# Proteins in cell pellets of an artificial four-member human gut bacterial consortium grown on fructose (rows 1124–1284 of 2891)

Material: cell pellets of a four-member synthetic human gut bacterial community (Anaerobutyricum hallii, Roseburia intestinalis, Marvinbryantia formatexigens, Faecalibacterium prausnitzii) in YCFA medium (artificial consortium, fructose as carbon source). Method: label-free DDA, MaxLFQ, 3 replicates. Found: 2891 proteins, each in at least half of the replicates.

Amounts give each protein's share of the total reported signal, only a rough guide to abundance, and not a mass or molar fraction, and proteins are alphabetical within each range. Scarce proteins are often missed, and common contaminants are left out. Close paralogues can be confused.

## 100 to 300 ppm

| Gene or accession | Protein | Organism |
| --- | --- | --- |
| EET58679.1 | ATP-dependent Clp endopeptidase, proteolytic subunit ClpP | Marvinbryantia formatexigens |
| EET58970.1 | ribosomal protein S12 | Marvinbryantia formatexigens |
| EET59599.1 | ribose-5-phosphate isomerase B | Marvinbryantia formatexigens |
| EET60110.1 | ribosomal protein L16 | Marvinbryantia formatexigens |
| EET60623.1 | ribosomal protein L13 | Marvinbryantia formatexigens |
| EET60645.1 | trypsin | Marvinbryantia formatexigens |
| EET60790.1 | ABC transporter, ATP-binding protein | Marvinbryantia formatexigens |
| EET61609.1 | glutamate synthase (NADPH), homotetrameric | Marvinbryantia formatexigens |
| EET62074.1 | hypothetical protein BRYFOR_05737 | Marvinbryantia formatexigens |
| WP_005344024.1 | 30S ribosomal protein S6 |  |
| WP_005344403.1 | propanediol utilization microcompartment protein PduA |  |
| WP_005928440.1 | 3-dehydroquinate synthase | Faecalibacterium prausnitzii |
| WP_005929072.1 | magnesium transporter | Faecalibacterium prausnitzii |
| WP_005930062.1 | UDP-N-acetylmuramoyl-tripeptide--D-alanyl-D-alanine ligase | Faecalibacterium prausnitzii |
| WP_005931448.1 | PAC domain protein | Faecalibacterium prausnitzii |
| WP_005931471.1 | tagaturonate reductase | Faecalibacterium prausnitzii |
| WP_005932176.1 | DUF3783 domain-containing protein | Faecalibacterium prausnitzii |
| WP_005932247.1 | ABC transporter permease | Faecalibacterium prausnitzii |
| WP_005932696.1 | methionyl-tRNA formyltransferase | Faecalibacterium prausnitzii |
| WP_005932946.1 | hypothetical protein | Faecalibacterium prausnitzii |
| WP_005933011.1 | Rpn family recombination-promoting nuclease/putative transposase | Faecalibacterium prausnitzii |
| WP_005933083.1 | F0F1 ATP synthase subunit alpha | Faecalibacterium prausnitzii |
| WP_005933129.1 | hypothetical protein | Faecalibacterium prausnitzii |
| WP_005934750.1 | flavodoxin | Faecalibacterium prausnitzii |
| WP_005935556.1 | 50S ribosomal protein L35 |  |
| WP_005936465.1 | fumarate hydratase | Faecalibacterium prausnitzii |
| WP_006855177.1 | carbamoyl phosphate synthase small subunit | Roseburia intestinalis |
| WP_006855362.1 | SCP2 sterol-binding domain-containing protein | Roseburia intestinalis |
| WP_006855939.1 | ABC transporter permease | Roseburia intestinalis |
| WP_006856018.1 | extracellular solute-binding protein | Roseburia intestinalis |
| WP_006856449.1 | serine hydroxymethyltransferase |  |
| WP_006856452.1 | thioether cross-link-forming SCIFF peptide maturase |  |
| WP_006856508.1 | carboxypeptidase M32 | Roseburia intestinalis |
| WP_006856875.1 | alpha-mannosidase | Roseburia intestinalis |
| WP_006857359.1 | UDP-N-acetylglucosamine 4,6-dehydratase (inverting) |  |
| WP_006859077.1 | ABC transporter ATP-binding protein | Roseburia intestinalis |
| WP_015521551.1 | M18 family aminopeptidase | Roseburia intestinalis |
| WP_015561450.1 | adenylosuccinate lyase | Roseburia intestinalis |
| WP_022112227.1 | ABC transporter ATP-binding protein | Roseburia intestinalis |
| WP_022112240.1 | NAD(P)-dependent glycerol-3-phosphate dehydrogenase | Roseburia intestinalis |
| WP_035393228.1 | UDP-glucose 4-epimerase GalE | Faecalibacterium prausnitzii |
| WP_035393312.1 | tRNA 2-thiouridine(34) synthase MnmA | Faecalibacterium prausnitzii |
| WP_035394028.1 | thioether cross-link-forming SCIFF peptide maturase | Faecalibacterium prausnitzii |
| WP_035394629.1 | LysR family transcriptional regulator | Faecalibacterium prausnitzii |
| WP_049938250.1 | flagellar motor protein MotB | Roseburia intestinalis |
| WP_096239082.1 | peptidylprolyl isomerase |  |
| WP_096240845.1 | 4-hydroxy-tetrahydrodipicolinate synthase | Anaerobutyricum hallii |
| WP_096241126.1 | 30S ribosomal protein S8 | Anaerobutyricum hallii |
| WP_096241127.1 | 50S ribosomal protein L23 |  |
| WP_096241217.1 | cysteine desulfurase NifS | Anaerobutyricum hallii |
| WP_097772201.1 | threonylcarbamoyl-AMP synthase | Faecalibacterium prausnitzii |
| WP_097773188.1 | nucleotide exchange factor GrpE | Faecalibacterium prausnitzii |
| WP_099357298.1 | DUF1934 domain-containing protein | Faecalibacterium prausnitzii |
| WP_099357356.1 | hypothetical protein | Faecalibacterium prausnitzii |
| WP_157747387.1 | extracellular solute-binding protein | Faecalibacterium prausnitzii |

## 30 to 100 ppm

| Id | Name | Organism |
| --- | --- | --- |
| EET58215.1 | branched-chain-amino-acid transaminase | Marvinbryantia formatexigens |
| EET58400.1 | ribosomal protein S6 | Marvinbryantia formatexigens |
| EET58457.1 | histidinol dehydrogenase | Marvinbryantia formatexigens |
| EET58887.1 | serine--tRNA ligase | Marvinbryantia formatexigens |
| EET59386.1 | threonine synthase | Marvinbryantia formatexigens |
| EET59807.1 | YqeY-like protein | Marvinbryantia formatexigens |
| EET59899.1 | hypothetical protein BRYFOR_08022 | Marvinbryantia formatexigens |
| EET59959.1 | hypothetical protein BRYFOR_08083 | Marvinbryantia formatexigens |
| EET60021.1 | purine nucleoside phosphorylase | Marvinbryantia formatexigens |
| EET60836.1 | putative chlorophyll synthesis pathway protein BchC | Marvinbryantia formatexigens |
| EET61100.1 | nitroreductase family protein | Marvinbryantia formatexigens |
| EET61104.1 | hypothetical protein BRYFOR_06748 | Marvinbryantia formatexigens |
| EET61696.1 | hypothetical protein BRYFOR_06379 | Marvinbryantia formatexigens |
| EET61927.1 | ribosomal protein L20 | Marvinbryantia formatexigens |
| EET62599.1 | ATP synthase F1, beta subunit | Marvinbryantia formatexigens |
| EET62817.1 | glucuronate isomerase | Marvinbryantia formatexigens |
| EET62832.1 | electron transport complex, RnfABCDGE type, C subunit | Marvinbryantia formatexigens |
| WP_005920501.1 | 50S ribosomal protein L33 |  |
| WP_005928470.1 | FAD-dependent oxidoreductase | Faecalibacterium prausnitzii |
| WP_005928866.1 | bifunctional glutamate N-acetyltransferase/amino-acid acetyltransferase ArgJ | Faecalibacterium prausnitzii |
| WP_005928872.1 | argininosuccinate lyase | Faecalibacterium prausnitzii |
| WP_005929099.1 | NUDIX hydrolase | Faecalibacterium prausnitzii |
| WP_005929771.1 | hypothetical protein | Faecalibacterium prausnitzii |
| WP_005931155.1 | hypothetical protein | Faecalibacterium prausnitzii |
| WP_005931883.1 | NADH:flavin oxidoreductase | Faecalibacterium prausnitzii |
| WP_005931892.1 | molybdate ABC transporter substrate-binding protein | Faecalibacterium prausnitzii |
| WP_005932729.1 | pyrroline-5-carboxylate reductase | Faecalibacterium prausnitzii |
| WP_005932825.1 | nicotinate phosphoribosyltransferase | Faecalibacterium prausnitzii |
| WP_005932961.1 | carbohydrate ABC transporter substrate-binding protein | Faecalibacterium prausnitzii |
| WP_005933163.1 | HlyD family efflux transporter periplasmic adaptor subunit | Faecalibacterium prausnitzii |
| WP_005933443.1 | coproporphyrinogen dehydrogenase HemZ | Faecalibacterium prausnitzii |
| WP_005934091.1 | alpha-glucosidase | Faecalibacterium prausnitzii |
| WP_005934168.1 | 1-deoxy-D-xylulose-5-phosphate synthase | Faecalibacterium prausnitzii |
| WP_005934431.1 | N-acetylmannosamine-6-phosphate 2-epimerase | Faecalibacterium prausnitzii |
| WP_005934476.1 | 6-phosphofructokinase | Faecalibacterium prausnitzii |
| WP_005934524.1 | Rrf2 family transcriptional regulator | Faecalibacterium prausnitzii |
| WP_005934594.1 | DUF262 domain-containing protein | Faecalibacterium prausnitzii |
| WP_005934865.1 | SAM-dependent methyltransferase | Faecalibacterium prausnitzii |
| WP_005934883.1 | 30S ribosomal protein S12 methylthiotransferase RimO | Faecalibacterium prausnitzii |
| WP_005935331.1 | hypothetical protein | Faecalibacterium prausnitzii |
| WP_005935684.1 | hypothetical protein | Faecalibacterium prausnitzii |
| WP_005936167.1 | OadG family protein | Faecalibacterium prausnitzii |
| WP_006855267.1 | ATP synthase F1 subunit gamma |  |
| WP_006855625.1 | glutamine--fructose-6-phosphate transaminase (isomerizing) | Roseburia intestinalis |
| WP_006855637.1 | hypothetical protein | Roseburia intestinalis |
| WP_006855638.1 | phosphoribosylamine--glycine ligase | Roseburia intestinalis |
| WP_006855820.1 | DUF4317 domain-containing protein | Roseburia intestinalis |
| WP_006856091.1 | ribosome silencing factor |  |
| WP_006856173.1 | sulfide/dihydroorotate dehydrogenase-like FAD/NAD-binding protein |  |
| WP_006856507.1 | HAD family hydrolase | Roseburia intestinalis |
| WP_006856567.1 | hypothetical protein | Roseburia intestinalis |
| WP_006856568.1 | peptidase T | Roseburia intestinalis |
| WP_006856580.1 | stage 0 sporulation family protein | Roseburia intestinalis |
| WP_006856639.1 | zinc-binding dehydrogenase | Roseburia intestinalis |
| WP_006856800.1 | glycosidase | Roseburia intestinalis |
| WP_006857001.1 | hypothetical protein | Roseburia intestinalis |
| WP_006857010.1 | molecular chaperone DnaJ | Roseburia intestinalis |
| WP_006857026.1 | substrate-binding domain-containing protein |  |
| WP_006857119.1 | zinc ribbon domain-containing protein | Roseburia intestinalis |
| WP_006857493.1 | hypothetical protein | Roseburia intestinalis |
| WP_006857699.1 | NUDIX hydrolase | Roseburia intestinalis |
| WP_006857736.1 | DNA gyrase subunit A |  |
| WP_006857879.1 | methyl-accepting chemotaxis protein | Roseburia intestinalis |
| WP_006857955.1 | ATP-binding cassette domain-containing protein | Roseburia intestinalis |
| WP_006858098.1 | transketolase | Roseburia intestinalis |
| WP_006858100.1 | L-arabinose isomerase | Roseburia intestinalis |
| WP_006858126.1 | xylulokinase | Roseburia intestinalis |
| WP_006858170.1 | chemotaxis protein | Roseburia intestinalis |
| WP_006858173.1 | flavin reductase | Roseburia intestinalis |
| WP_006858540.1 | 30S ribosomal protein S16 |  |
| WP_006858542.1 | signal recognition particle-docking protein FtsY | Roseburia intestinalis |
| WP_006858562.1 | cysteine--tRNA ligase | Roseburia intestinalis |
| WP_006858706.1 | YbaB/EbfC family nucleoid-associated protein |  |
| WP_006858827.1 | thioesterase family protein | Roseburia intestinalis |
| WP_006858915.1 | DUF5050 domain-containing protein | Roseburia intestinalis |
| WP_006858971.1 | ABC transporter permease subunit | Roseburia intestinalis |
| WP_006859255.1 | Stp1/IreP family PP2C-type Ser/Thr phosphatase | Roseburia intestinalis |
| WP_015521280.1 | phosphate acyltransferase PlsX | Roseburia intestinalis |
| WP_015521386.1 | chromosomal replication initiator protein DnaA | Roseburia intestinalis |
| WP_015559741.1 | bifunctional phosphopantothenoylcysteine decarboxylase/phosphopantothenate--cysteine ligase CoaBC | Roseburia intestinalis |
| WP_015560053.1 | type I glutamate--ammonia ligase | Roseburia intestinalis |
| WP_015560217.1 | Lrp/AsnC family transcriptional regulator | Roseburia intestinalis |
| WP_021907265.1 | aspartate-semialdehyde dehydrogenase |  |
| WP_021907751.1 | hypothetical protein |  |
| WP_021907780.1 | glucose-6-phosphate isomerase | Anaerobutyricum hallii |
| WP_021907830.1 | 50S ribosomal protein L22 |  |
| WP_021907832.1 | 50S ribosomal protein L16 |  |
| WP_022111945.1 | 6-phosphofructokinase | Roseburia intestinalis |
| WP_022112518.1 | flavodoxin-dependent (E)-4-hydroxy-3-methylbut-2-enyl-diphosphate synthase | Roseburia intestinalis |
| WP_022112887.1 | 16S rRNA (cytosine(1402)-N(4))-methyltransferase RsmH | Roseburia intestinalis |
| WP_035393175.1 | 1-acyl-sn-glycerol-3-phosphate acyltransferase | Faecalibacterium prausnitzii |
| WP_035393217.1 | HAD family phosphatase | Faecalibacterium prausnitzii |
| WP_035394038.1 | Stp1/IreP family PP2C-type Ser/Thr phosphatase | Faecalibacterium prausnitzii |
| WP_035394621.1 | molecular chaperone DnaJ | Faecalibacterium prausnitzii |
| WP_044998456.1 | DeoR/GlpR transcriptional regulator | Roseburia intestinalis |
| WP_044998696.1 | YicC family protein | Roseburia intestinalis |
| WP_055195947.1 | adenine deaminase | Roseburia intestinalis |
| WP_082241363.1 | pyridoxal 5'-phosphate synthase glutaminase subunit PdxT | Roseburia intestinalis |
| WP_096239055.1 | 6-phosphofructokinase | Anaerobutyricum hallii |
| WP_096241115.1 | DNA-directed RNA polymerase subunit alpha | Anaerobutyricum hallii |
| WP_097771883.1 | CTP synthase | Faecalibacterium prausnitzii |
| WP_097771969.1 | polyprenyl synthetase family protein | Faecalibacterium prausnitzii |
| WP_099357252.1 | exonuclease domain-containing protein | Faecalibacterium prausnitzii |
| WP_134523252.1 | chemotaxis protein | Roseburia intestinalis |
| WP_134523303.1 | ribosome maturation factor RimP | Roseburia intestinalis |
| WP_134523425.1 | peptidyl-prolyl cis-trans isomerase | Roseburia intestinalis |